# Drosophila melanogaster RuvB-like helicase 1 (pont)

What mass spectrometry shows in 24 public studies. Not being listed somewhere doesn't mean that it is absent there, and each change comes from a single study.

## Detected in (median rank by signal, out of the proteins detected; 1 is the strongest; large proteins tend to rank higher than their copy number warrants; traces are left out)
• testis	no. 130 of 5700 (1 study)
• preblastoderm embryo extract	no. 260 of 2500 (1 study)
• S2R+ cells	no. 450 of 4200 (1 study)
• embryo	no. 280 of 1600 (1 study)
• S2 cells	no. 370 of 1400 (1 study)
• S2 cells (Drosophila melanogaster with Cricket paralysis virus)	no. 380 of 1400 (1 study)
• prepupa	no. 1200 of 6900 (1 study)
• whole body	no. 1100 of 3100 (3 studies, 670 to 1800)
• larva	no. 1700 of 5100 (2 studies)
• head	no. 1700 of 4600 (4 studies, 590 to 1900)
• male accessory gland	no. 1000 of 1500 (1 study)
• flight muscle	no. 1300 of 2200 (1 study)
• midgut	no. 1200 of 1900 (2 studies, 880 to 1500)

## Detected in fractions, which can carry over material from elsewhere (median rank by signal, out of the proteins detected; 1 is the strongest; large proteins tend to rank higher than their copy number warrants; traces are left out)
• embryo, nuclear matrix	no. 53 of 1300 (1 study)
• embryo, nucleus	no. 140 of 3600 (1 study)
• L2-4 cells, chromatin	no. 250 of 3400 (1 study)
• L2-4 cells, soluble nuclear extract	no. 290 of 3800 (1 study)
• L2-4 cells, cytoplasm	no. 330 of 3300 (1 study)
• L2-4 cells, final pellet	no. 350 of 3300 (1 study)
• L2-4 cells, membranes	no. 420 of 3900 (1 study)
• ovarian somatic cells, chromatin	no. 200 of 690 (1 study)
• S2 cells, lipid droplets	no. 580 of 4100 (1 study)
• Kc167 cells, nucleus	no. 660 of 3600 (1 study)

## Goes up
• P. entomophila infection (16 h) vs uninfected [dissected guts of adult male Drosophila melanogaster]: 1.5x (n=5)
• P. entomophila infection (16 h) vs uninfected [dissected guts of adult female Drosophila melanogaster]: 2.3x (n=5)
• germ-free vs conventionally reared [whole Drosophila melanogaster flies]: 2.2x (n=3)